Title: Protein copy numbers in cultured primary hepatocytes from wild-type mice (rows 1–306 of 1839)

Hepatocytes were isolated from wild-type mouse livers by collagenase digestion and cultured overnight before being lysed for whole-cell proteomics. These mice were the littermate controls in a study of FBP1, the gluconeogenic enzyme fructose-1,6-bisphosphatase, which AMP normally inhibits allosterically; the study asked whether that inhibition underlies salicylate's glucose-lowering effect. Cells were plated in medium containing serum, insulin, dexamethasone and triiodothyronine, then kept in low serum. Protein copy numbers per cell were estimated, and each protein is given as its percentage share of the total copies.

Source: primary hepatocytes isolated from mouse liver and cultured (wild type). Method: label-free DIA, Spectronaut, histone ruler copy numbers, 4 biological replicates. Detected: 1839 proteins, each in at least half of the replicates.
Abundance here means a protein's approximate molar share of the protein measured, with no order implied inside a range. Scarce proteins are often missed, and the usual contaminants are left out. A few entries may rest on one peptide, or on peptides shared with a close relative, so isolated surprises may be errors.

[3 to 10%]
Carbamoyl-phosphate synthase [ammonia], mitochondrial (Cps1); Fatty acid-binding protein, liver (Fabp1).

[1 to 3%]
3-ketoacyl-CoA thiolase, mitochondrial (Acaa2); Aldehyde dehydrogenase, mitochondrial (Aldh2); ATP synthase F(1) complex subunit alpha, mitochondrial (Atp5f1a); ATP synthase F(1) complex catalytic subunit beta, mitochondrial (Atp5f1b); Alpha-enolase (Eno1); Glutamate dehydrogenase 1, mitochondrial (Glud1); Aspartate aminotransferase, mitochondrial (Got2); Glutathione S-transferase A3 (Gsta3); Histone H2A type 1-B (H2ac4/H2ac6/H2ac7/…); Histone H2B type 1-F/J/L (H2bc7/H2bc9/H2bc4/…); Histone H4 (H4c1); Hydroxymethylglutaryl-CoA synthase, mitochondrial (Hmgcs2); 10 kDa heat shock protein, mitochondrial (Hspe1); Microsomal glutathione S-transferase 1 (Mgst1); ADP/ATP translocase 2 (Slc25a5); Uricase (Uox).

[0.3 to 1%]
3-ketoacyl-CoA thiolase B, peroxisomal (Acaa1b); Short-chain specific acyl-CoA dehydrogenase, mitochondrial (Acads); Long-chain-fatty-acid--CoA ligase 1 (Acsl1); Adenosylhomocysteinase (Ahcy); Estradiol 17 beta-dehydrogenase 5 (Akr1c6); Methylmalonate-semialdehyde/malonate-semialdehyde dehydrogenase [acylating], mitochondrial (Aldh6a1); ATP synthase F(1) complex subunit gamma, mitochondrial (Atp5f1c); ATP synthase F(0) complex subunit e, mitochondrial (Atp5me).
ATP synthase peripheral stalk subunit OSCP, mitochondrial (Atp5po); Cytochrome c oxidase subunit 4 isoform 1, mitochondrial (Cox4i1); Cytochrome c oxidase subunit 6B1 (Cox6b1); Cytochrome c oxidase subunit 6C (Cox6c); NADH-cytochrome b5 reductase 3 (Cyb5r3); Cytochrome c, somatic (Cycs); Acyl-CoA-binding protein (Dbi); D-dopachrome decarboxylase (Ddt).
S-formylglutathione hydrolase (Esd); Ferritin heavy chain (Fth1); Glutathione S-transferase Mu 1 (Gstm1); Glutathione S-transferase Mu 2 (Gstm2); Maleylacetoacetate isomerase (Gstz1); Trifunctional enzyme subunit beta, mitochondrial (Hadhb); Heat shock protein HSP 90-beta (Hsp90ab1); Endoplasmic reticulum chaperone BiP (Hspa5).
Stress-70 protein, mitochondrial (Hspa9); 60 kDa heat shock protein, mitochondrial (Hspd1); L-lactate dehydrogenase A chain (Ldha); Malate dehydrogenase, mitochondrial (Mdh2); Macrophage migration inhibitory factor (Mif); Cytochrome c oxidase subunit NDUFA4 (Ndufa4); Ornithine transcarbamylase, mitochondrial (Otc); Membrane-associated progesterone receptor component 1 (Pgrmc1).
Peroxiredoxin-6 (Prdx6); Small ribosomal subunit protein eS4 (Rps4x); Sorbitol dehydrogenase (Sord); Triosephosphate isomerase (Tpi1); Thiosulfate sulfurtransferase (Tst); Thioredoxin (Txn); Non-selective voltage-gated ion channel VDAC1 (Vdac1).

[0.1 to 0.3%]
Arylacetamide deacetylase (Aadac); 4-aminobutyrate aminotransferase, mitochondrial (Abat); ATP-binding cassette sub-family D member 3 (Abcd3); Long-chain specific acyl-CoA dehydrogenase, mitochondrial (Acadl); Medium-chain specific acyl-CoA dehydrogenase, mitochondrial (Acadm); Very long-chain specific acyl-CoA dehydrogenase, mitochondrial (Acadvl); Aconitate hydratase, mitochondrial (Aco2); Peroxisomal acyl-coenzyme A oxidase 1 (Acox1); Medium-chain acyl-CoA ligase ACSF2, mitochondrial (Acsf2); Acyl-coenzyme A synthetase ACSM1, mitochondrial (Acsm1); Adenylate kinase 2, mitochondrial (Ak2); GTP:AMP phosphotransferase AK3, mitochondrial (Ak3); Aldehyde dehydrogenase 1A1 (Aldh1a1); Aldehyde dehydrogenase, cytosolic 1 (Aldh1a7); Alpha-methylacyl-CoA racemase (Amacr); ADP-ribosylation factor 1 (Arf1); ATP synthase F(1) complex subunit epsilon, mitochondrial (Atp5f1e); ATP synthase peripheral stalk subunit b, mitochondrial (Atp5pb); ATP synthase peripheral stalk subunit F6, mitochondrial (Atp5pf); Multifunctional protein CAD (Cad); Carboxylesterase 1F (Ces1f); Pyrethroid hydrolase Ces2a (Ces2a); Cytochrome c oxidase subunit 5A, mitochondrial (Cox5a); Citrate synthase, mitochondrial (Cs); Cytochrome b5 type B (Cyb5b); Cytochrome c1, heme protein, mitochondrial (Cyc1); Sterol 26-hydroxylase, mitochondrial (Cyp27a1); Cytochrome P450 2D10 (Cyp2d10); 2,4-dienoyl-CoA reductase [(3E)-enoyl-CoA-producing], mitochondrial (Decr1).
Dehydrogenase/reductase SDR family member 4 (Dhrs4); Dihydrolipoyl dehydrogenase, mitochondrial (Dld); Dihydrolipoyllysine-residue succinyltransferase component of 2-oxoglutarate dehydrogenase complex, mitochondrial (Dlst); Dimethylglycine dehydrogenase, mitochondrial (Dmgdh); Enoyl-CoA hydratase, mitochondrial (Echs1); Enoyl-CoA delta isomerase 1, mitochondrial (Eci1); Elongation factor 1-gamma (Eef1g); Epoxide hydrolase 1 (Ephx1); Fumarate hydratase, mitochondrial (Fh); Flavin-containing monooxygenase 5 (Fmo5); Ferritin light chain 1 (Ftl1); Ferritin light chain 2 (Ftl2); Glutaryl-CoA dehydrogenase, mitochondrial (Gcdh); Glycine N-acyltransferase (Glyat); Glycerol-3-phosphate dehydrogenase [NAD(+)], cytoplasmic (Gpd1); Glutathione S-transferase Mu 3 (Gstm3); Histone H1.3 (H1-3); Homogentisate 1,2-dioxygenase (Hgd); Hydroxymethylglutaryl-CoA lyase, mitochondrial (Hmgcl); 4-hydroxy-2-oxoglutarate aldolase, mitochondrial (Hoga1); 3-hydroxyacyl-CoA dehydrogenase type-2 (Hsd17b10); Peroxisomal multifunctional enzyme type 2 (Hsd17b4); Heat shock protein HSP 90-alpha (Hsp90aa1); Endoplasmin (Hsp90b1); Heat shock-related 70 kDa protein 2 (Hspa2); Heat shock cognate 71 kDa protein (Hspa8); Isocitrate dehydrogenase [NADP] cytoplasmic (Idh1); Indolethylamine N-methyltransferase (Inmt); Isovaleryl-CoA dehydrogenase, mitochondrial (Ivd).
Mitochondrial carrier homolog 2 (Mtch2); Microsomal triglyceride transfer protein large subunit (Mttp); Myosin light polypeptide 6 (Myl6); Nucleolin (Ncl); NADH dehydrogenase [ubiquinone] iron-sulfur protein 2, mitochondrial (Ndufs2); NADH dehydrogenase [ubiquinone] flavoprotein 2, mitochondrial (Ndufv2); Protein NipSnap homolog 1 (Nipsnap1); Nucleophosmin (Npm1); Pyruvate dehydrogenase E1 component subunit beta, mitochondrial (Pdhb); Phosphatidylethanolamine-binding protein 1 (Pebp1); Peroxisomal trans-2-enoyl-CoA reductase (Pecr); Prohibitin (Phb); Prohibitin-2 (Phb2); Inorganic pyrophosphatase (Ppa1); Thioredoxin-dependent peroxide reductase, mitochondrial (Prdx3); Glycogen phosphorylase, liver form (Pygl); Dihydropteridine reductase (Qdpr); Ras-related protein Rab-7a (Rab7a); Large ribosomal subunit protein uL16 (Rpl10); Large ribosomal subunit protein uL1 (Rpl10a); Large ribosomal subunit protein uL5 (Rpl11); Large ribosomal subunit protein eL14 (Rpl14); Large ribosomal subunit protein eL20 (Rpl18a); Large ribosomal subunit protein eL21 (Rpl21); Large ribosomal subunit protein uL14 (Rpl23); Large ribosomal subunit protein uL24 (Rpl26); Large ribosomal subunit protein eL28 (Rpl28); Large ribosomal subunit protein uL3 (Rpl3); Large ribosomal subunit protein eL31 (Rpl31).
Large ribosomal subunit protein eL33 (Rpl35a); Large ribosomal subunit protein eL38 (Rpl38); Large ribosomal subunit protein eL6 (Rpl6); Large ribosomal subunit protein uL6 (Rpl9); Large ribosomal subunit protein uL10 (Rplp0); Dolichyl-diphosphooligosaccharide--protein glycosyltransferase subunit 1 (Rpn1); Small ribosomal subunit protein eS10 (Rps10); Small ribosomal subunit protein uS17 (Rps11); Small ribosomal subunit protein uS8 (Rps15a); Small ribosomal subunit protein uS5 (Rps2); Small ribosomal subunit protein uS10 (Rps20); Small ribosomal subunit protein uS12 (Rps23); Small ribosomal subunit protein eS26 (Rps26); Small ribosomal subunit protein uS7 (Rps5); Small ribosomal subunit protein eS7 (Rps7); Small ribosomal subunit protein eS8 (Rps8); Small ribosomal subunit protein uS4 (Rps9); Succinate dehydrogenase [ubiquinone] flavoprotein subunit, mitochondrial (Sdha); Succinate dehydrogenase [ubiquinone] iron-sulfur subunit, mitochondrial (Sdhb); Serine hydroxymethyltransferase, mitochondrial (Shmt2); Electrogenic aspartate/glutamate antiporter SLC25A13, mitochondrial (Slc25a13); Mitochondrial carnitine/acylcarnitine carrier protein (Slc25a20); Solute carrier family 25 member 3 (Slc25a3); Superoxide dismutase [Mn], mitochondrial (Sod2); Succinate--CoA ligase [ADP-forming] subunit beta, mitochondrial (Sucla2); Succinate--CoA ligase [ADP/GDP-forming] subunit alpha, mitochondrial (Suclg1); Succinate--CoA ligase [GDP-forming] subunit beta, mitochondrial (Suclg2); Protein-glutamine gamma-glutamyltransferase 2 (Tgm2); Transketolase (Tkt).
Elongation factor Tu, mitochondrial (Tufm); Cytochrome b-c1 complex subunit 1, mitochondrial (Uqcrc1); Cytochrome b-c1 complex subunit 2, mitochondrial (Uqcrc2); Cytochrome b-c1 complex subunit 6, mitochondrial (Uqcrh); Non-selective voltage-gated ion channel VDAC2 (Vdac2); Non-selective voltage-gated ion channel VDAC3 (Vdac3); 14-3-3 protein zeta/delta (Ywhaz).

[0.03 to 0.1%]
Alpha-aminoadipic semialdehyde synthase, mitochondrial (Aass); 3-ketoacyl-CoA thiolase A, peroxisomal (Acaa1a); Isobutyryl-CoA dehydrogenase, mitochondrial (Acad8); Acetyl-CoA acetyltransferase, cytosolic (Acat2); ATP-citrate synthase (Acly); Cytoplasmic aconitate hydratase (Aco1); Acyl-coenzyme A thioesterase 13 (Acot13); Peroxisomal acyl-coenzyme A oxidase 2 (Acox2); Acyl-coenzyme A synthetase ACSM5, mitochondrial (Acsm5); Beta-actin-like protein 2 (Actbl2); Alanine--glyoxylate aminotransferase 2, mitochondrial (Agxt2); Apoptosis-inducing factor 1, mitochondrial (Aifm1).
Aldo-keto reductase family 1 member C13 (Akr1c13); Aflatoxin B1 aldehyde reductase member 2 (Akr7a2); 2-aminomuconic semialdehyde dehydrogenase (Aldh8a1); Annexin A4 (Anxa4); Apolipoprotein E (Apoe); Aspartate dehydrogenase domain-containing protein (Aspdh); Sodium/potassium-transporting ATPase subunit alpha-1 (Atp1a1); Bile acid-CoA:amino acid N-acyltransferase (Baat); Flavin reductase (NADPH) (Blvrb); F-actin-capping protein subunit alpha-2 (Capza2); T-complex protein 1 subunit beta (Cct2); T-complex protein 1 subunit gamma (Cct3).
T-complex protein 1 subunit delta (Cct4); T-complex protein 1 subunit theta (Cct8); Cell division control protein 42 homolog (Cdc42); Choline dehydrogenase, mitochondrial (Chdh); Clathrin heavy chain 1 (Cltc); UMP-CMP kinase (Cmpk1); Carnitine O-palmitoyltransferase 2, mitochondrial (Cpt2); Quinone oxidoreductase (Cryz); Cysteine sulfinic acid decarboxylase (Csad); Cathepsin D (Ctsd); NADH-cytochrome b5 reductase 1 (Cyb5r1); Cytochrome P450 2C29 (Cyp2c29).
Aspartate--tRNA ligase, cytoplasmic (Dars1); ATP-dependent RNA helicase DDX3X (Ddx3x); Dihydrolipoyllysine-residue acetyltransferase component of pyruvate dehydrogenase complex, mitochondrial (Dlat); Delta(3,5)-Delta(2,4)-dienoyl-CoA isomerase, mitochondrial (Ech1); Enoyl-CoA hydratase domain-containing protein 2, mitochondrial (Echdc2); Persulfide dioxygenase ETHE1, mitochondrial (Ethe1); Fatty acid synthase (Fasn); rRNA 2'-O-methyltransferase fibrillarin (Fbl); Adrenodoxin, mitochondrial (Fdx1); Glutamine amidotransferase-like class 1 domain-containing protein 3A, mitochondrial (Gatd3a); Rab GDP dissociation inhibitor beta (Gdi2); Glycine N-acyltransferase-like protein (Gm4952).
GrpE protein homolog 1, mitochondrial (Grpel1); Glutathione S-transferase A2 (Gsta2); Glutathione S-transferase A4 (Gsta4); Histone H2A.Z (H2az1/H2az2); Hydroxyacylglutathione hydrolase, mitochondrial (Hagh); Hemoglobin subunit alpha (Hba); 3-hydroxyisobutyrate dehydrogenase, mitochondrial (Hibadh); 3-hydroxyisobutyryl-CoA hydrolase, mitochondrial (Hibch); Very-long-chain 3-oxoacyl-CoA reductase (Hsd17b12); (3R)-3-hydroxyacyl-CoA dehydrogenase (Hsd17b8); Isocitrate dehydrogenase [NAD] subunit alpha, mitochondrial (Idh3a); MICOS complex subunit Mic60 (Immt).
Ketohexokinase (Khk); Kynurenine 3-monooxygenase (Kmo); Endoribonuclease LACTB2 (Lactb2); Probable D-lactate dehydrogenase, mitochondrial (Ldhd); Lon protease homolog, mitochondrial (Lonp1); NADP-dependent malic enzyme (Me1); 3-mercaptopyruvate sulfurtransferase (Mpst); Mitochondrial peptide methionine sulfoxide reductase (Msra); C-1-tetrahydrofolate synthase, cytoplasmic (Mthfd1); NAD kinase 2, mitochondrial (Nadk2); Asparagine--tRNA ligase, cytoplasmic (NARS1); NADH dehydrogenase [ubiquinone] 1 alpha subcomplex subunit 10, mitochondrial (Ndufa10).
NADH dehydrogenase [ubiquinone] 1 alpha subcomplex subunit 13 (Ndufa13); NADH dehydrogenase [ubiquinone] 1 alpha subcomplex subunit 2 (Ndufa2); NADH dehydrogenase [ubiquinone] 1 alpha subcomplex subunit 5 (Ndufa5); NADH dehydrogenase [ubiquinone] 1 alpha subcomplex subunit 6 (Ndufa6); NADH dehydrogenase [ubiquinone] 1 alpha subcomplex subunit 9, mitochondrial (Ndufa9); NADH dehydrogenase [ubiquinone] 1 beta subcomplex subunit 3 (Ndufb3); NADH dehydrogenase [ubiquinone] 1 beta subcomplex subunit 5, mitochondrial (Ndufb5); NADH dehydrogenase [ubiquinone] 1 beta subcomplex subunit 7 (Ndufb7); NADH-ubiquinone oxidoreductase 75 kDa subunit, mitochondrial (Ndufs1); NADH dehydrogenase [ubiquinone] iron-sulfur protein 3, mitochondrial (Ndufs3); NADH dehydrogenase [ubiquinone] iron-sulfur protein 5 (Ndufs5); NADH dehydrogenase [ubiquinone] iron-sulfur protein 8, mitochondrial (Ndufs8).
NADH dehydrogenase [ubiquinone] flavoprotein 1, mitochondrial (Ndufv1); Deaminated glutathione amidase (Nit1); Omega-amidase NIT2 (Nit2); Nucleoside diphosphate kinase A (Nme1); Proliferation-associated protein 2G4 (Pa2g4); Propionyl-CoA carboxylase alpha chain, mitochondrial (Pcca); Propionyl-CoA carboxylase beta chain, mitochondrial (Pccb); Pyruvate dehydrogenase E1 component subunit alpha, somatic form, mitochondrial (Pdha1); Protein disulfide-isomerase A4 (Pdia4); Protein disulfide-isomerase A6 (Pdia6); 6-phosphogluconate dehydrogenase, decarboxylating (Pgd); Pyruvate kinase PKLR (Pklr).
Purine nucleoside phosphorylase (Pnp); Protein phosphatase 1 regulatory subunit 7 (Ppp1r7); Proteasome subunit alpha type-1 (Psma1); Proteasome subunit alpha type-5 (Psma5); Proteasome subunit alpha type-7 (Psma7); Proteasome subunit beta type-1 (Psmb1); Prostaglandin E synthase 3 (Ptges3); Ras-related protein Rab-11B (Rab11b); Ras-related protein Rab-14 (Rab14); Ras-related protein Rab-2A (Rab2a); Radixin (Rdx); Large ribosomal subunit protein eL19 (Rpl19).
Large ribosomal subunit protein P1 (Rplp1); Dolichyl-diphosphooligosaccharide--protein glycosyltransferase subunit 2 (Rpn2); Small ribosomal subunit protein uS19 (Rps15); Small ribosomal subunit protein eS24 (Rps24); Small COPII coat GTPase SAR1B (Sar1b); Succinate dehydrogenase cytochrome b560 subunit, mitochondrial (Sdhc); SEC14-like protein 2 (Sec14l2); Protein transport protein Sec61 subunit beta (Sec61b); Tricarboxylate transport protein, mitochondrial (Slc25a1); Mitochondrial dicarboxylate carrier (Slc25a10); Mitochondrial 2-oxoglutarate/malate carrier protein (Slc25a11); Staphylococcal nuclease domain-containing protein 1 (Snd1).
Transaldolase (Taldo1); T-complex protein 1 subunit alpha (Tcp1); Mitochondrial import inner membrane translocase subunit Tim13 (Timm13); Transmembrane protein 14C (Tmem14c); UDP-glucose 6-dehydrogenase (Ugdh); Vesicle-associated membrane protein-associated protein B (Vapb).

Liver fatty acid-binding protein heads the list, followed by the urea-cycle enzyme carbamoyl-phosphate synthase 1, with ornithine transcarbamylase, uricase and the ketogenic enzyme HMG-CoA synthase 2 also near the top, a signature of hepatocytes. Mitochondrial proteins are prominent, including ATP synthase subunits, beta-oxidation thiolase and glutamate dehydrogenase, alongside several glutathione S-transferases. Values are shares of total estimated protein copies, not absolute amounts. Hepatocytes in culture gradually lose some liver-specific functions, so levels may differ from those in intact liver.